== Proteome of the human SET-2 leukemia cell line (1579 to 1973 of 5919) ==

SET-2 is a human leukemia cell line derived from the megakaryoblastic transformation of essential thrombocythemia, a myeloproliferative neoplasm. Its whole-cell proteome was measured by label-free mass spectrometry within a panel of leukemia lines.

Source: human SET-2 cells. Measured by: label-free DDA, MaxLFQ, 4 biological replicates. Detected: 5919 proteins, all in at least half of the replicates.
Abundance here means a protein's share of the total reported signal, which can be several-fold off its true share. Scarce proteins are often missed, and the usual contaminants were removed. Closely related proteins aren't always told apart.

CARM1: 99 ppm; MLEC: 99 ppm; CLIC4: 99 ppm; STAM: 99 ppm; SMARCD2: 98 ppm; MIA3: 98 ppm; COPS5: 98 ppm; NDE1: 98 ppm.
HDAC7: 98 ppm; TRNT1: 98 ppm; RPL38: 97 ppm; STAT2: 97 ppm; NEMF: 97 ppm; NDUFA8: 97 ppm; PRKCB: 97 ppm; JPT2: 97 ppm.
UAP1: 97 ppm; UBA5: 97 ppm; GOLGB1: 97 ppm; AASDHPPT: 97 ppm; NDUFB10: 97 ppm; CPVL: 97 ppm; UBA7: 97 ppm; PEX14: 96 ppm.
MARCKSL1: 96 ppm; GMEB2: 96 ppm; NT5C2: 96 ppm; DNAJA3: 96 ppm; SF3B6: 96 ppm; RTTN: 96 ppm; FAM120A: 96 ppm; GIT1: 95 ppm.
PPM1A: 95 ppm; SPCS2: 95 ppm; GNB4: 95 ppm; HEBP1: 95 ppm; ZNF326: 95 ppm; TXLNA: 95 ppm; ACO1: 95 ppm; PSAT1: 95 ppm.
ADPRS: 95 ppm; SCRN1: 95 ppm; GNL1: 95 ppm; CPSF1: 95 ppm; CNBP: 94 ppm; SRPRA: 94 ppm; PWP2: 94 ppm; ENOPH1: 94 ppm.
GPX1: 94 ppm; RAB35: 94 ppm; GPHN: 94 ppm; HNRNPLL: 94 ppm; KPNA4: 93 ppm; PBRM1: 93 ppm; EIF4G3: 93 ppm; SFXN1: 93 ppm.
CMAS: 93 ppm; NUFIP2: 93 ppm; TXLNG: 93 ppm; ACTR1B: 93 ppm; PSMD9: 92 ppm; STX7: 92 ppm; GUSB: 92 ppm; POLDIP2: 92 ppm.
EDC3: 92 ppm; SIN3A: 92 ppm; VWA8: 92 ppm; VPS26A: 92 ppm; SNX12: 92 ppm; SRSF5: 91 ppm; ACAD9: 91 ppm; PLOD1: 91 ppm.
POP1: 91 ppm; RFC2: 91 ppm; MAGT1: 91 ppm; IK: 91 ppm; ATAD1: 91 ppm; BIN2: 91 ppm; UBQLN4: 91 ppm; WDR36: 90 ppm.
NEK9: 90 ppm; EBP: 90 ppm; DRAP1: 90 ppm; DHX36: 90 ppm; PSME4: 90 ppm; TSFM: 90 ppm; HMGN2: 90 ppm, detected in 3 of 4; SEPTIN11: 90 ppm.
STK24: 90 ppm; SLC27A2: 90 ppm; ARID2: 90 ppm; GPD2: 90 ppm; PCYT1A: 89 ppm; RCOR1: 89 ppm; FAM162A: 89 ppm; CHD2: 89 ppm.
KYNU: 89 ppm; PUS1: 89 ppm; CD47: 89 ppm; AGL: 89 ppm; PPM1F: 89 ppm; ASL: 89 ppm; MAD1L1: 89 ppm; MRPL37: 89 ppm.
LSM3: 88 ppm; CYB5A: 88 ppm; UBE3A: 88 ppm; CDK12: 88 ppm; ATP2B4: 88 ppm; COPS7B: 88 ppm; DHX38: 88 ppm; GALNT1: 88 ppm.
CLPB: 88 ppm; CBR3: 88 ppm; PTCD3: 88 ppm; ETV6: 88 ppm; SPAG9: 87 ppm; BYSL: 87 ppm; DHX16: 87 ppm; SSBP1: 87 ppm.
SLC16A1: 87 ppm; PRPS2: 87 ppm; RFC1: 87 ppm; UBQLN1: 87 ppm; TTI1: 87 ppm; LSM4: 87 ppm; SMAP2: 87 ppm; PC: 87 ppm.
LDB1: 87 ppm; WDR18: 87 ppm; UQCRB: 86 ppm; PHF5A: 86 ppm; CHMP1A: 86 ppm; MAP4K4: 86 ppm; NCBP1: 86 ppm; CUL4B: 86 ppm.
HM13: 86 ppm; DAZAP1: 86 ppm; ATP5MG: 86 ppm; CSTF2T: 86 ppm; PPP1R9B: 86 ppm; NUP85: 86 ppm; CDKN2AIP: 86 ppm; TPX2: 86 ppm.
LAMTOR5: 85 ppm; VTA1: 85 ppm; MTOR: 85 ppm; ZW10: 85 ppm; GLB1: 85 ppm; CENPF: 85 ppm; TMX3: 84 ppm; GGCT: 84 ppm.
RAE1: 84 ppm; SUGP2: 84 ppm; GPS1: 84 ppm; GAR1: 84 ppm; HNRNPH2: 84 ppm; RPL35: 84 ppm; THOC5: 84 ppm; CNRIP1: 84 ppm.
CYP51A1: 84 ppm; CLPTM1: 84 ppm; NDUFA9: 84 ppm; FTH1: 84 ppm; CSNK2A2: 84 ppm; AFG2A: 84 ppm; LARP4B: 83 ppm; IDH3B: 83 ppm.
ABCB10: 83 ppm; CKAP4: 83 ppm; GOLGA3: 83 ppm; THYN1: 83 ppm; CWC27: 83 ppm; PAF1: 83 ppm; ECI1: 83 ppm; TPP1: 83 ppm.
EPS15L1: 83 ppm; H3-3A: 83 ppm; UPF2: 83 ppm; RFC4: 83 ppm; ZMYM3: 83 ppm; APP: 83 ppm; CAPG: 83 ppm; ARL6IP5: 83 ppm.
FKBP9: 82 ppm; SEC24C: 82 ppm; ARFGAP2: 82 ppm; CPSF3: 82 ppm; NIT2: 82 ppm; ACOX1: 82 ppm; NUDT4: 82 ppm; MARCKS: 82 ppm.
PARP9: 82 ppm; PPIL1: 82 ppm; DDX47: 82 ppm; RNASEH2B: 82 ppm; TIMM9: 82 ppm; DERA: 82 ppm; TSR1: 82 ppm; FRYL: 82 ppm.
CDC40: 82 ppm; PBDC1: 81 ppm; HMGB3: 81 ppm; LAMTOR1: 81 ppm; PAPSS1: 81 ppm; NOSIP: 81 ppm; RNF40: 81 ppm; SMARCE1: 81 ppm.
OXCT1: 81 ppm; EBNA1BP2: 81 ppm; ARHGAP17: 81 ppm; SAMM50: 81 ppm; INF2: 81 ppm; RTF1: 81 ppm; GYS1: 81 ppm; DCUN1D5: 80 ppm.
PKLR: 80 ppm; LMCD1: 80 ppm; RFC3: 80 ppm; RBM15: 80 ppm; KRI1: 80 ppm; NFS1: 80 ppm; BAX: 80 ppm; SYAP1: 80 ppm.
CBFB: 80 ppm; TNPO2: 80 ppm; HDGFL2: 80 ppm; DHCR7: 80 ppm; SEC11A: 80 ppm; YTHDF2: 80 ppm; PFDN1: 80 ppm; ATP5F1D: 80 ppm.
NSDHL: 80 ppm; PLS3: 80 ppm; SNAP29: 80 ppm; NUCB1: 80 ppm; USP11: 80 ppm; ARHGAP45: 79 ppm; UFD1: 79 ppm; LSM8: 79 ppm.
RPA3: 79 ppm; UTP20: 79 ppm; SMNDC1: 79 ppm; ACTR1A: 79 ppm; PIK3R4: 79 ppm; TST: 79 ppm; GIT2: 79 ppm; ISG15: 79 ppm.
MTCH2: 79 ppm; DIP2B: 79 ppm; NAE1: 79 ppm; COPS8: 79 ppm; NIBAN1: 79 ppm; BAZ1A: 78 ppm; SPTLC1: 78 ppm; POLR2E: 78 ppm.
WDR82: 78 ppm; POR: 78 ppm; DR1: 78 ppm; DSTN: 78 ppm; SWAP70: 78 ppm; TBC1D15: 78 ppm; DNAJC3: 78 ppm; LIMS1: 78 ppm.
UHRF1: 78 ppm; ADAM10: 78 ppm; NDUFS2: 78 ppm; VAPB: 77 ppm; MAP2K2: 77 ppm; PRPF38B: 77 ppm; FAF1: 77 ppm; ARPC5L: 77 ppm.
LCP2: 77 ppm; MTX2: 77 ppm; HEXB: 77 ppm; NXF1: 77 ppm; ZMYND8: 77 ppm; RPRD1B: 77 ppm; EMD: 77 ppm; SURF4: 77 ppm.
COX6B1: 77 ppm; ESYT2: 77 ppm; BPNT1: 76 ppm; RPL37A: 76 ppm; ACY1: 76 ppm; LACTB2: 76 ppm; UTP14A: 76 ppm; CTR9: 76 ppm.
RNASEH2A: 76 ppm; COX7C: 76 ppm; TTC1: 76 ppm; SH3BP1: 76 ppm; QKI: 76 ppm; CBFA2T3: 76 ppm; MYG1: 76 ppm; AP3B1: 76 ppm.
WDR26: 76 ppm; BMS1: 76 ppm; EIF2B5: 75 ppm; LSM6: 75 ppm; NIPBL: 75 ppm; THOC3: 75 ppm; APMAP: 75 ppm; LYPLA2: 75 ppm.
CIRBP: 75 ppm; F5H0B0: 75 ppm; PTGS1: 75 ppm; GINS3: 75 ppm; NDUFV1: 75 ppm; BOD1L1: 75 ppm; PHPT1: 75 ppm; BST2: 75 ppm.
SCPEP1: 74 ppm; SCAF8: 74 ppm; BIRC6: 74 ppm; INTS13: 74 ppm; WAS: 74 ppm; TRIR: 74 ppm; LANCL1: 74 ppm; NDUFA5: 74 ppm.
DYRK1A: 74 ppm; THOP1: 74 ppm; TACC3: 74 ppm; NDUFA10: 74 ppm; TLN2: 74 ppm; HGH1: 74 ppm; GNL3: 74 ppm; YOD1: 73 ppm.
PDHX: 73 ppm; RNF20: 73 ppm; DNAAF5: 73 ppm; POLR1C: 73 ppm; SPG7: 73 ppm; WRN: 73 ppm; WDR3: 73 ppm; RBBP6: 73 ppm.
PRKCQ: 73 ppm; SEC61B: 72 ppm; MRPL38: 72 ppm; AGK: 72 ppm; EEF1E1: 72 ppm; KIF4A: 72 ppm; NDUFS7: 72 ppm; OGFR: 72 ppm.
CASP8: 72 ppm; STK10: 72 ppm; SUN2: 72 ppm; NUP43: 72 ppm; PPIH: 72 ppm; ABCF2: 72 ppm; NCKAP1L: 72 ppm; AKAP8: 72 ppm.
MRPL1: 72 ppm; ABI1: 72 ppm; POLR2H: 72 ppm; UFC1: 71 ppm; GTSF1: 71 ppm; SEPHS1: 71 ppm; SDHC: 71 ppm; BCKDHA: 71 ppm.
EXOC5: 71 ppm; SNRPF: 71 ppm; SCAMP2: 71 ppm; KMT2C: 71 ppm; MAPRE2: 71 ppm; MIX23: 71 ppm; IKZF1: 71 ppm; WNK1: 71 ppm.
CD109: 71 ppm; SLC4A1AP: 71 ppm; IMPA1: 71 ppm; AARSD1: 71 ppm; GSTM2: 70 ppm; SCAF4: 70 ppm; DMTN: 70 ppm; MRPL39: 70 ppm.
NBEAL2: 70 ppm; SCAF11: 70 ppm; AK4: 70 ppm; DAP: 70 ppm; NOB1: 70 ppm; DDX20: 70 ppm; RNMT: 70 ppm; VPS4A: 70 ppm.
CWC22: 70 ppm; PDE12: 70 ppm; UFM1: 70 ppm; SCCPDH: 70 ppm; TRIP13: 70 ppm; DTX3L: 69 ppm; CD33: 69 ppm; DNTTIP2: 69 ppm.
STK4: 69 ppm; RBM27: 69 ppm; TNKS1BP1: 69 ppm.